Pre-mRNA-splicing factor RBM22 (A0A0D9SCD2), Chlorocebus sabaeus

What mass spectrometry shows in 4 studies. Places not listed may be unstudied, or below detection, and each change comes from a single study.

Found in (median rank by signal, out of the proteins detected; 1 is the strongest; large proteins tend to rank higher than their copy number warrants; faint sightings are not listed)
* Vero E6 cells (Chlorocebus sabaeus with Severe acute respiratory syndrome coronavirus 2)  no. 1900 of 4400 (3 studies, 1200 to 2600)
* Vero E6 cells  no. 2100 of 5100 (2 studies, 1400 to 2800)
* COS-7 cells  no. 3000 of 7900 (1 study)